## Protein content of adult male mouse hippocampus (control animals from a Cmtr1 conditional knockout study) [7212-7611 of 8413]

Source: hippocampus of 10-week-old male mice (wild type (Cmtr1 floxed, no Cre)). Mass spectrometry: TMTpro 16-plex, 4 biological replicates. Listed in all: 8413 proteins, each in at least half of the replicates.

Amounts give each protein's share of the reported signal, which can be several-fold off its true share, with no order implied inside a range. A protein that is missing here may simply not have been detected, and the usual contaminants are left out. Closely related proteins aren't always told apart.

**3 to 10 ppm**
0610010K14Rik (RIKEN cDNA 0610010K14 gene); 4933427D14Rik (Predicted gene, 43951); Aagab (Alpha- and gamma-adaptin-binding protein p34); Acta1 (Actin, alpha skeletal muscle); Actmap (Actin maturation protease); Acvr2a (Activin receptor type-2A); Afap1l1 (Actin filament-associated protein 1-like 1); Aif1l (Allograft inflammatory factor 1-like); Akap8 (A-kinase anchor protein 8); Aldh3a1 (Aldehyde dehydrogenase, dimeric NADP-preferring); Ankrd49 (Ankyrin repeat domain-containing protein 49); Ankrd54 (Ankyrin repeat domain-containing protein 54); Antkmt (Adenine nucleotide translocase lysine N-methyltransferase); Aplf (Aprataxin and PNK-like factor); Arf3 (ADP-ribosylation factor 3); Arg2 (Arginase-2, mitochondrial); Arhgap29 (Rho GTPase-activating protein 29); Arhgap31 (Rho GTPase-activating protein 31); Asic2 (Acid-sensing ion channel 2); Axin1 (Axin-1); B630019K06Rik (RIKEN cDNA B630019K06 gene); Bap1 (Ubiquitin carboxyl-terminal hydrolase BAP1); Bloc1s6 (Biogenesis of lysosome-related organelles complex 1 subunit 6); Brms1l (Breast cancer metastasis-suppressor 1-like protein); Brwd1 (Bromodomain and WD repeat-containing protein 1); Btd (Biotinidase); Bysl (Bystin); C1ql3 (Complement C1q-like protein 3).
C2cd3 (C2 domain-containing protein 3); C7 (Complement component C7); Camk1g (Calcium/calmodulin-dependent protein kinase type 1G); Capn15 (Calpain-15); Casp9 (Caspase-9); Cast (Calpain inhibitor); Ccdc134 (Coiled-coil domain-containing protein 134); Ccdc88c (Protein Daple); Ccnk (Cyclin-K); Cdc42bpg (Serine/threonine-protein kinase MRCK gamma); Cdkal1 (Threonylcarbamoyladenosine tRNA methylthiotransferase); Cers4 (Ceramide synthase 4); Chac2 (Putative glutathione-specific gamma-glutamylcyclotransferase 2); Chd1 (Chromodomain-helicase-DNA-binding protein 1); Cln5 (Bis(monoacylglycero)phosphate synthase CLN5); Cmss1 (Protein CMSS1); Creld2 (Protein disulfide isomerase Creld2); Ctsc (Dipeptidyl peptidase 1); Ctsh (Pro-cathepsin H); Ctso (Cathepsin O); Ctu1 (Cytoplasmic tRNA 2-thiolation protein 1); Ddrgk1 (DDRGK domain-containing protein 1); Ddx25 (ATP-dependent RNA helicase DDX25); Ddx27 (Probable ATP-dependent RNA helicase DDX27); Ddx51 (ATP-dependent RNA helicase DDX51); Ddx52 (Probable ATP-dependent RNA helicase DDX52); Dgcr2 (DiGeorge syndrome critical region gene 2); Dgcr8 (Microprocessor complex subunit DGCR8).
Dgka (Diacylglycerol kinase alpha); Dhcr24 (Delta(24)-sterol reductase); Dhtkd1 (2-oxoadipate dehydrogenase complex component E1); Dhx32 (Putative pre-mRNA-splicing factor ATP-dependent RNA helicase DHX32); Dhx34 (Probable ATP-dependent RNA helicase DHX34); Dimt1 (Dimethyladenosine transferase); Dipk2a (Divergent protein kinase domain 2A); Dnajc28 (DnaJ homolog subfamily C member 28); Dok4 (Docking protein 4); Dpm3 (Dolichol-phosphate mannosyltransferase subunit 3); Dpy19l3 (Protein C-mannosyl-transferase DPY19L3); Dtnbp1 (Dysbindin); Dusp26 (Dual specificity protein phosphatase 26); Dut (Deoxyuridine 5'-triphosphate nucleotidohydrolase); Dync2i2 (Cytoplasmic dynein 2 intermediate chain 2); E2f6 (Transcription factor E2F6); Ecel1 (Endothelin-converting enzyme-like 1); Edem2 (ER degradation-enhancing alpha-mannosidase-like protein 2); Eed (Polycomb protein EED); Eeig1 (Early estrogen-induced gene 1 protein); Eif1 (Eukaryotic translation initiation factor 1); Eif1ax (Eukaryotic translation initiation factor 1A, X-chromosomal); Ensa (Alpha-endosulfine); Ep300 (Histone acetyltransferase p300); Epc2 (Enhancer of polycomb homolog 2); Epha10 (Ephrin type-A receptor 10); Ephx4 (Epoxide hydrolase 4); Ercc2 (General transcription and DNA repair factor IIH helicase subunit XPD).
Erf (ETS domain-containing transcription factor ERF); Esrrg (Estrogen-related receptor gamma); Ess2 (Splicing factor ESS-2 homolog); Etv6 (Transcription factor ETV6); Ext2 (Exostosin-2); F8 (Coagulation factor VIII); Fa2h (Fatty acid 2-hydroxylase); Fads6 (Fatty acid desaturase 6); Fam114a1 (Protein Noxp20); Fam118a (Protein FAM118A); Fam184b (Protein FAM184B); Fam193a (Protein FAM193A); Fam32a (Protein FAM32A); Farp2 (FERM, ARHGEF and pleckstrin domain-containing protein 2); Fastkd1 (FAST kinase domain-containing protein 1, mitochondrial); Fblim1 (Filamin-binding LIM protein 1); Fbxo25 (F-box only protein 25); Fcho1 (F-BAR domain only protein 1); Fgd6 (FYVE, RhoGEF and PH domain-containing protein 6); Fitm2 (Acyl-coenzyme A diphosphatase FITM2); Frem2 (FRAS1-related extracellular matrix protein 2); Fstl1 (Follistatin-related protein 1); Fstl4 (Follistatin-related protein 4); Ftsj1 (tRNA (cytidine(32)/guanosine(34)-2'-O)-methyltransferase); Fxn (Frataxin, mitochondrial); Galnt9 (Polypeptide N-acetylgalactosaminyltransferase); Ggact (Gamma-glutamylaminecyclotransferase); Ggh (Gamma-glutamyl hydrolase).
Ggt5 (Glutathione hydrolase 5 proenzyme); Gkap1 (G kinase-anchoring protein 1); Glp1r (Glucagon-like peptide 1 receptor); Gm12185 (Predicted gene 12185); Gm43302 (Predicted gene 43302); Gmfg (Glia maturation factor); Gpr176 (G-protein coupled receptor 176); Gtdc1 (Glycosyltransferase-like domain-containing protein 1); Gtf3c5 (General transcription factor 3C polypeptide 5); Gtf3c6 (General transcription factor 3C polypeptide 6); Gulp1 (PTB domain-containing engulfment adapter protein 1); H2-K1 (H-2 class I histocompatibility antigen, K-B alpha chain); Hbb-b1 (Hemoglobin subunit beta-1); Heatr6 (HEAT repeat-containing protein 6); Hebp2 (Heme-binding protein 2); Hira (Protein HIRA); Hk2 (Hexokinase-2); Hk3 (Hexokinase); Hmgcr (3-hydroxy-3-methylglutaryl-coenzyme A reductase); Hs2st1 (Heparan sulfate 2-O-sulfotransferase 1); Hypk (Huntingtin-interacting protein K); Ighv1-80 (Immunoglobulin heavy variable 1-80); Il33 (Interleukin-33); Ing3 (Inhibitor of growth protein); Ing4 (Inhibitor of growth protein 4); Inhca (Inhibitor of carbonic anhydrase); Isg15 (Ubiquitin-like protein ISG15); Islr (Immunoglobulin superfamily containing leucine-rich repeat protein).
Itpkc (Inositol-trisphosphate 3-kinase C); Iyd (Iodotyrosine deiodinase 1); Jpt1 (Jupiter microtubule associated homolog 1); Jtb (Protein JTB); Kank1 (KN motif and ankyrin repeat domains 1); Kat2a (Histone acetyltransferase); Kat8 (Histone acetyltransferase KAT8); Kcnt2 (Potassium channel subfamily T member 2); Kctd18 (Potassium channel tetramerisation domain-containing 18); Kctd9 (BTB/POZ domain-containing protein KCTD9); Kdm4a (Lysine-specific demethylase 4A); Kdm5c (Lysine-specific demethylase 5C); Klc3 (Kinesin light chain); Klhdc2 (Kelch domain-containing protein 2); Klhdc8a (Kelch domain-containing protein 8A); Klhl25 (Kelch-like protein 25); Klhl42 (Kelch-like protein 42); Klkb1 (Plasma kallikrein); Kmt2c ([Histone H3]-lysine(4) N-trimethyltransferase); Krt8 (Keratin, type II cytoskeletal 8); Lactbl1 (Lactamase, beta-like 1); Larp4 (La-related protein 4); Lats1 (Serine/threonine-protein kinase LATS1); Ldhc (L-lactate dehydrogenase C chain); Lhfpl3 (LHFPL tetraspan subfamily member 3 protein); Lrp11 (Low-density lipoprotein receptor-related protein 11); Lrrc41 (Leucine-rich repeat-containing protein 41); Lrrc45 (Leucine-rich repeat-containing protein 45).
Lrrn1 (Leucine-rich repeat neuronal protein 1); Lrtm2 (Leucine-rich repeat and transmembrane domain-containing protein 2); Lurap1 (Leucine rich adaptor protein 1); Map2k5 (Dual specificity mitogen-activated protein kinase kinase 5); Mapk11 (Mitogen-activated protein kinase 11); Marf1 (Meiosis regulator and mRNA stability factor 1); Max (Protein max); Mcm2 (DNA replication licensing factor MCM2); Mcm7 (DNA replication licensing factor MCM7); Mcpt8 (Mast cell protease 8); Med15 (Mediator of RNA polymerase II transcription subunit 15); Med22 (Mediator complex subunit 22); Med28 (Mediator of RNA polymerase II transcription subunit 28); Med31 (Mediator of RNA polymerase II transcription subunit 31); Med4 (Mediator of RNA polymerase II transcription subunit 4); Mettl1 (tRNA (guanine-N(7)-)-methyltransferase); Mettl2 (tRNA N(3)-cytidine methyltransferase METTL2); Mex3b (RNA-binding protein MEX3B); Mgat4a (Alpha-1,3-mannosyl-glycoprotein 4-beta-N-acetylglucosaminyltransferase A); Minar2 (Major intrinsically disordered NOTCH2-binding receptor 1-like homolog); Mllt3 (Protein AF-9); Mlx (Max-like protein X); Mmrn2 (Multimerin-2); Mocs1 (Molybdenum cofactor biosynthesis protein 1); Mocs2 (Molybdopterin synthase sulfur carrier subunit); Mrps21 (Small ribosomal subunit protein bS21m); Mrps26 (Small ribosomal subunit protein mS26); Mrps33 (Small ribosomal subunit protein mS33).
Msl1 (Male-specific lethal 1 homolog); Msl3 (MSL complex subunit 3); Mtmr14 (Phosphatidylinositol-3,5-bisphosphate 3-phosphatase MTMR14); Myo3b (Myosin-IIIb); N4bp2l2 (NEDD4-binding protein 2-like 2); Naa80 (N-alpha-acetyltransferase 80); Nadk (NAD kinase); Nadsyn1 (Glutamine-dependent NAD(+) synthetase); Nat1 (Arylamine N-acetyltransferase 1); Ncf1 (Neutrophil cytosol factor 1); Nde1 (Nuclear distribution protein nudE homolog 1); Nhsl3 (NHS-like protein 3); Nipal3 (NIPA-like protein 3); Nkiras2 (NF-kappa-B inhibitor-interacting Ras-like protein 2); Nlk (Serine/threonine-protein kinase NLK); Nop53 (Ribosome biogenesis protein NOP53); Nsmce1 (Non-structural maintenance of chromosomes element 1 homolog); Nupl2 (Nucleoporin-like 2); Nxn (Nucleoredoxin); Olfml2b (Olfactomedin-like protein 2B); Orc4 (Origin recognition complex subunit 4); Osbpl5 (Oxysterol-binding protein-related protein 5); P2ry13 (P2Y purinoceptor 13); Pabpc1l (Polyadenylate-binding protein 1-like); Pank1 (Pantothenate kinase 1); Paqr3 (Progestin and adipoQ receptor family member 3); Parp12 (Protein mono-ADP-ribosyltransferase PARP12); Pcdha12 (Protocadherin alpha 12).
Pcdhb12 (Protocadherin beta 12); Pcdhga12 (Protocadherin gamma A12); Pcdhgb5 (Protocadherin gamma B5); Pcyt1b (Choline-phosphate cytidylyltransferase B); Pex10 (Peroxisome biogenesis factor 10); Pex26 (Peroxisome assembly protein 26); Phf20 (PHD finger protein 20); Pias4 (E3 SUMO-protein ligase PIAS4); Pign (GPI ethanolamine phosphate transferase 1); Pja1 (E3 ubiquitin-protein ligase Praja-1); Plcg2 (1-phosphatidylinositol 4,5-bisphosphate phosphodiesterase gamma-2); Plch1 (Phosphoinositide phospholipase C); Pld4 (5'-3' exonuclease PLD4); Plekhh1 (Pleckstrin homology domain-containing family H member 1); Plekhh3 (Pleckstrin homology domain-containing family H member 3); Plekhm2 (Pleckstrin homology domain-containing family M member 2); Plk2 (Serine/threonine-protein kinase PLK2); Pltp (Phospholipid transfer protein); Pm20d1 (N-fatty-acyl-amino acid synthase/hydrolase PM20D1); Pnma3 (Paraneoplastic antigen Ma3 homolog); Poc5 (Centrosomal protein POC5); Pold1 (DNA polymerase delta catalytic subunit); Pold2 (DNA polymerase delta subunit 2); Polr1a (DNA-directed RNA polymerase I subunit RPA1); Polr2g (DNA-directed RNA polymerase II subunit RPB7); Polr2m (DNA-directed RNA polymerase II subunit GRINL1A); Pon1 (Paraoxonase); Ppcdc (Phosphopantothenoylcysteine decarboxylase).
Ppil3 (Peptidyl-prolyl cis-trans isomerase-like 3); Ppm1m (Protein phosphatase 1M); Ppp1r14b (Protein phosphatase 1 regulatory subunit 14B); Ppp1r16a (Protein phosphatase 1 regulatory subunit 16A); Ppp1r17 (Protein phosphatase 1 regulatory subunit 17); Ppp4r1 (Serine/threonine-protein phosphatase 4 regulatory subunit 1); Ppp4r3b (Serine/threonine-protein phosphatase 4 regulatory subunit 3B); Prelid3a (PRELI domain-containing protein 3A); Prkab1 (5'-AMP-activated protein kinase subunit beta-1); Prkd1 (Serine/threonine-protein kinase D1); Pxk (PX domain-containing protein kinase-like protein); Q5EBG8 (Uncharacterized protein C1orf50 homolog); Q80WR5 (UPF0688 protein C1orf174 homolog); Q8C5K5 (Uncharacterized protein CXorf38 homolog); Q8R092 (Protein C1orf43 homolog); Rab11fip3 (Rab11 family-interacting protein 3); Rab11fip4 (Rab11 family-interacting protein 4); Rab26 (Ras-related protein Rab-26); Rapgef3 (Rap guanine nucleotide exchange factor 3); Rasa4 (Ras GTPase-activating protein 4); Rbfa (Putative ribosome-binding factor A, mitochondrial); Rbm33 (RNA-binding protein 33); Rbpj (Recombining-binding protein suppressor of hairless); Rdh10 (Retinol dehydrogenase 10); Recql (ATP-dependent DNA helicase Q1); Rell1 (RELT-like protein 1); Rfc1 (Replication factor C subunit 1); Rfc3 (Replication factor C subunit 3).
Rfx2 (DNA-binding protein RFX2); Rfx5 (DNA-binding protein Rfx5); Riok2 (Serine/threonine-protein kinase RIO2); Riok3 (Serine/threonine-protein kinase RIO3); Rnf128 (E3 ubiquitin-protein ligase RNF128); Rnf157 (E3 ubiquitin ligase Rnf157); rp9 (Retinitis pigmentosa 9 protein homolog); Rpp14 (Ribonuclease P protein subunit p14); Rpp30 (Ribonuclease P protein subunit p30); Rps19bp1 (Active regulator of SIRT1); Rrm1 (Ribonucleoside-diphosphate reductase large subunit); Rrn3 (RNA polymerase I-specific transcription initiation factor RRN3); Rrp9 (U3 small nucleolar RNA-interacting protein 2); Rsrc1 (Serine/Arginine-related protein 53); Rtn2 (Reticulon-2); Rusc2 (AP-4 complex accessory subunit RUSC2); Rxylt1 (Ribitol-5-phosphate xylosyltransferase 1); Sap30l (Histone deacetylase complex subunit SAP30L); Scara3 (Scavenger receptor class A member 3); Scd2 (Stearoyl-CoA desaturase 2); Scgn (Secretagogin); Scin (Scinderin); Sde2 (Splicing regulator SDE2); Sec22a (Vesicle-trafficking protein SEC22a); Sel1l3 (Protein sel-1 homolog 3); Selenon (Selenoprotein N); Selenop (Selenoprotein P); Sema3e (Semaphorin-3E).
Sema6d (Semaphorin-6D); Serpinb1b (Leukocyte elastase inhibitor B); Sf3b5 (Splicing factor 3B subunit 5); Sgf29 (SAGA-associated factor 29); Sh3pxd2b (SH3 and PX domain-containing protein 2B); Sh3tc2 (SH3 domain and tetratricopeptide repeat-containing protein 2); Sharpin (Sharpin); Sigirr (Single Ig IL-1-related receptor); Slc26a6 (Solute carrier family 26 member 6); Slc29a1 (Equilibrative nucleoside transporter 1); Slc45a4 (Solute carrier family 45 member 4); Slc5a6 (Sodium-dependent multivitamin transporter); Slco1a1 (Solute carrier organic anion transporter family member 1A1); Smad2 (Mothers against decapentaplegic homolog 2); Smim7 (Small integral membrane protein 7); Smpdl3b (Acid sphingomyelinase-like phosphodiesterase 3b); Sox5 (Sox5 protein); Sp4 (Transcription factor Sp4); Sphk1 (Sphingosine kinase 1); Spire2 (Protein spire homolog 2); Spns1 (Protein spinster homolog 1); Sppl2b (Signal peptide peptidase-like 2B); Spred2 (Sprouty-related, EVH1 domain-containing protein 2); Spry2 (Protein sprouty homolog 2); Spry4 (Protein sprouty homolog 4); Spryd3 (SPRY domain-containing 3); Srbd1 (S1 RNA-binding domain-containing protein 1); St8sia5 (Alpha-2,8-sialyltransferase 8E).
Stard13 (StAR-related lipid transfer protein 13); Steap2 (Metalloreductase STEAP2); Steep1 (STING ER exit protein); Stk16 (Serine/threonine-protein kinase 16); Stoml1 (Stomatin-like protein 1); Stradb (STE20-related kinase adapter protein beta); Stxbp2 (Syntaxin-binding protein 2); Suds3 (Sin3 histone deacetylase corepressor complex component SDS3); Sumo1 (Small ubiquitin-related modifier 1); Synj2 (Synaptojanin-2); Tank (TRAF family member-associated NF-kappa-B activator); Tbc1d16 (TBC1 domain family, member 16); Tcirg1 (V-type proton ATPase subunit a); Tcn2 (Transcobalamin-2); Tdp1 (Tyrosyl-DNA phosphodiesterase 1); Tdrp (Testis development-related protein); Tle4 (Transducin-like enhancer protein 4); Tmem115 (Transmembrane protein 115); Tmem126a (Transmembrane protein 126A); Tmem126b (Complex I assembly factor TMEM126B, mitochondrial); Tmem132c (Transmembrane protein 132C); Tmem168 (Transmembrane protein 168); Tmem63c (Osmosensitive cation channel TMEM63C); Tnfaip1 (BTB/POZ domain-containing adapter for CUL3-mediated RhoA degradation protein 2); Tpbgl (Trophoblast glycoprotein-like); Trappc6a (Trafficking protein particle complex subunit 6A); Trim24 (Transcription intermediary factor 1-alpha); Trim47 (E3 ubiquitin-protein ligase TRIM47).
Trpc1 (Short transient receptor potential channel 1); Trpm4 (Transient receptor potential cation channel subfamily M member 4); Tspan15 (Tetraspanin-15); Tspan18 (Tetraspanin-18); Tspoap1 (Peripheral-type benzodiazepine receptor-associated protein 1); Tstd3 (Thiosulfate sulfurtransferase/rhodanese-like domain-containing protein 3); Ttc8 (Tetratricopeptide repeat protein 8); Txlng (Gamma-taxilin); Txndc15 (Thioredoxin domain-containing protein 15); Uba7 (Ubiquitin-like modifier-activating enzyme 7); Ube2f (NEDD8-conjugating enzyme UBE2F); Ube2q2 (Ubiquitin-conjugating enzyme E2 Q2); Ufsp1 (Ufm1-specific protease 1); Unc5d (Netrin receptor UNC5); Uxt (Protein UXT); Wdr36 (WD repeat domain 36); Wiz (Protein Wiz); Wnt7a (Protein Wnt-7a); Xiap (E3 ubiquitin-protein ligase XIAP); Yap1 (Transcriptional coactivator YAP1); Yipf4 (Protein YIPF4); Yipf5 (Protein YIPF5); Zbed5 (Zinc finger, BED type-containing 5); Zbtb3 (Zinc finger and BTB domain-containing protein 3); Zc3h12b (Zinc finger CCCH-type-containing 12B); Zdhhc21 (Palmitoyltransferase ZDHHC21); Zdhhc3 (Palmitoyltransferase); Zeb1 (Zinc finger E-box-binding homeobox 1).
Zfp251 (Zinc finger protein 251); Zfp61 (Zinc finger protein 61); Zfp91 (E3 ubiquitin-protein ligase ZFP91); Zfta (Zinc finger translocation-associated protein); Zfyve21 (Zinc finger FYVE domain-containing protein 21); Znf394 (Zinc finger protein 394); Znhit2 (Zinc finger HIT domain-containing protein 2); Zscan20 (Zinc finger and SCAN domain-containing protein 20).